## Lipids detected in plasma of rats on a low-fat control diet before a meal (negative ion mode)

Plasma was taken by cardiac puncture from rats maintained on a low-fat control diet, before they were given a meal. Lipids were extracted and analysed by reversed-phase LC-MS in negative ion mode, which detects free fatty acids, phospholipids, sphingolipids and ceramides well.

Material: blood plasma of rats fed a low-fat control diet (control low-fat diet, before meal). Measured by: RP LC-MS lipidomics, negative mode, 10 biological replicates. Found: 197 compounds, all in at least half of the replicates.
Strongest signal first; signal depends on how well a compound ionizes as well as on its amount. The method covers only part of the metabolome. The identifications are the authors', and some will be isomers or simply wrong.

rank	molecule	detected_in
1	FA 18:1	10/10
2	Linoleic acid	10/10
3	Palmitoleic acid	10/10
4	PC 36:4	10/10
5	FA 20:4	10/10
6	LPC 16:0	10/10
7	PC 38:4	10/10
8	PC 34:2	10/10
9	PC 36:2	10/10
10	PC 16:0_18:2	10/10
11	PC 40:6	10/10
12	LPC 18:2	10/10
13	Gamma-linolenic acid	10/10
14	LPC 20:4	10/10
15	PC 38:5	10/10
16	LPC 18:1	10/10
17	LPC 18:0	10/10
18	SM 34:1;O2	10/10
19	FA 22:6	10/10
20	PC 34:1	10/10
21	SM 42:2;2O	10/10
22	ST 27:1;O;S	10/10
23	PC 36:3	10/10
24	SM 22:1;O2/12:0	10/10
25	Cer 42:1;O2	10/10
26	FA 22:4	10/10
27	FA 18:2	10/10
28	FA 20:1	10/10
29	PC 18:0_18:1	10/10
30	FA 20:2	10/10
31	Cer 42:2;O2	10/10
32	PC 18:1_18:2	10/10
33	PC 32:1	10/10
34	PC 18:2_20:4	10/10
35	PI 40:6	10/10
36	Cer 18:1;O2/16:0	10/10
37	Eicosapentaenoic acid	10/10
38	PC 18:2_20:3	10/10
39	PC 36:5	10/10
40	PE 38:4	10/10
41	SM 40:1;O2	10/10
42	PC 40:5	10/10
43	PC 32:0	10/10
44	PI 18:1_18:1	10/10
45	PC 40:7	10/10
46	SM 42:3;O2	10/10
47	SM 34:2;O2	10/10
48	FA 24:1	10/10
49	Dihomo-gamma-linolenic acid	10/10
50	SM 20:0;O2/21:1	10/10
51	2-OAHSA	10/10
52	PI 38:3	10/10
53	LPE 18:0	10/10
54	PC 34:3	10/10
55	PI 34:2	10/10
56	PI 18:0_22:5	10/10
57	PC O-16:0_20:4	10/10
58	PC 18:0_20:5	10/10
59	LPC 16:1	10/10
60	SM 20:0;O2/22:3	10/10
61	PC 34:4	10/10
62	FA 26:1	10/10
63	LPE 16:0	10/10
64	Cer 18:2;O2/24:0	10/10
65	Myristoleic acid	10/10
66	PI 36:4	10/10
67	Phenylalanine	10/10
68	PC P-38:4 or PC O-38:5	10/10
69	SM 36:1;O2	10/10
70	PC 40:8	10/10
71	PC 34:0	10/10
72	PE 38:6	10/10
73	PC 32:2	10/10
74	PC 16:0_18:3	10/10
75	SM 40:2;O2	10/10
76	PE 36:2	10/10
77	FAHFA 18:2/18:1	10/10
78	PE 36:4	10/10
79	PC 18:0_16:0	10/10
80	PE P-38:4 or PE O-38:5	10/10
81	PC O-18:1_20:4	10/10
82	SM 42:0;O2	10/10
83	LPC 20:3	10/10
84	SM 39:2;O2	10/10
85	PE P-16:0_20:4	10/10
86	FA 16:2	10/10
87	PI 18:1_22:4	10/10
88	LPC 15:0	10/10
89	PI 36:3	10/10
90	PC 38:2	10/10
91	PC P-34:0 or PC O-34:1	10/10
92	PE 38:5	10/10
93	PE O-38:6	10/10
94	PE 34:2	10/10
95	GlcCer 42:1;O2	10/10
96	PC 35:2	10/10
97	PC 30:0	10/10
98	SM 36:2;O2	10/10
99	SM 32:1;O2	10/10
100	PE O-22:6_16:1	10/10
101	PC 40:4	10/10
102	FAHFA 38:4	10/10
103	PC 33:1	10/10
104	PC 18:2_20:5	10/10
105	SM 41:2;O2	10/10
106	SM 38:1;O2	10/10
107	PE O-18:1_22:6	10/10
108	LPE 20:4	10/10
109	PC 33:2	10/10
110	PC 19:0_18:2	10/10
111	SM 33:1;O2	10/10
112	SM 39:0;O3	10/10
113	GlcCer 18:1;O2/24:1	10/10
114	SM 16:1;O2/16:0	10/10
115	PC O-38:4	10/10
116	GlcCer 18:1;O2/22:0	10/10
117	SM 16:0;O2/22:1	10/10
118	PC 36:6	10/10
119	PE O-40:8	10/10
120	PE O-38:5	10/10
121	PE P-40:4 or PE O-40:5	10/10
122	SM 40:0;O2	10/10
123	Cer 34:0;O2	10/10
124	LPE 18:2	10/10
125	Cer 34:1;O2	10/10
126	Cer 42:3;O2	10/10
127	SM 18:0;O2/22:0	10/10
128	15-OxoETE	10/10
129	SM 43:1;O2	10/10
130	HexCer 14:1;O2/20:0;O	10/10
131	PE 36:3	10/10
132	PI 40:4	10/10
133	PE O-40:5	10/10
134	FAHFA 38:6	10/10
135	SM 34:0;O2	10/10
136	LPC 22:5	10/10
137	GlcCer 41:1;O2	10/10
138	PE O-36:4	10/10
139	SM 38:2;O2	10/10
140	PC P-38:5 or PC O-38:6	10/10
141	LPE 22:6	10/10
142	PE O-16:1_22:3	10/10
143	Cer 18:1;O2/18:0	10/10
144	LPC 20:2	10/10
145	LNAPE 20:4	10/10
146	LPC O-16:0	10/10
147	Cer 36:1;O2	10/10
148	LNAPE 18:2/N-20:0	10/10
149	5-HETE	10/10
150	PI 18:0_20:2	10/10
151	SM 40:3;O2	10/10
152	PI 36:1	10/10
153	Cer 38:1;O2	10/10
154	SM 22:1;O2/22:1	10/10
155	Cer 40:2;O2	10/10
156	PE O-17:1_18:2	10/10
157	PE O-40:4	10/10
158	PC O-40:7	10/10
159	PE O-36:3	10/10
160	Cer 18:1;O2/22:1	10/10
161	PE P-18:0_18:2	10/10
162	PI 32:1	10/10
163	PE O-16:1_18:1	10/10
164	8,15-DiHETE	10/10
165	PI 16:0_16:0	8/10
166	PE 34:1	10/10
167	PE 40:6	10/10
168	Cer 18:1;O2/20:0	10/10
169	PI 34:1	10/10
170	PE 40:5	10/10
171	LPC 19:0	10/10
172	PC P-34:1 or PC O-34:2	10/10
173	GM3 34:1;O2	10/10
174	PE P-36:1 or PE O-36:2	10/10
175	15-PAHSA	10/10
176	LPC O-18:1	10/10
177	PI 18:1_22:6	9/10
178	Cer 41:2;O2	10/10
179	Cer 18:1;O2/24:1	10/10
180	Cer 18:2;O2/23:0	9/10
181	PG 36:2	8/10
182	LNAPE 18:1/N-20:0	9/10
183	LPC 22:4	10/10
184	PE O-16:1_18:2	10/10
185	PI O-18:1_20:4	9/10
186	PS 16:0_22:4	7/10
187	PE O-18:1_16:0	7/10
188	PC P-40:1 or PC O-40:2	9/10
189	SM 34:2;O3	10/10
190	PC O-16:1_18:2	6/10
191	Cer 32:1;O2	5/10
192	PE O-40:6	6/10
193	HexCer 18:1;O2/24:0	7/10
194	PI 36:5	7/10
195	PE-Cer 20:0;O2/22:2	6/10
196	Cer 18:2;O2/24:1	5/10
197	SM 42:1;3O	5/10

Free fatty acids such as oleic (FA 18:1), linoleic, palmitoleic and arachidonic (FA 20:4) acid give the strongest signals, followed by phosphatidylcholines and lysophosphatidylcholines. Carboxylic acids ionize very efficiently in negative mode, so signal strength is not comparable between lipid classes. Some fatty acids appear under both a common name and a shorthand (for example linoleic acid and FA 18:2) as separate annotations.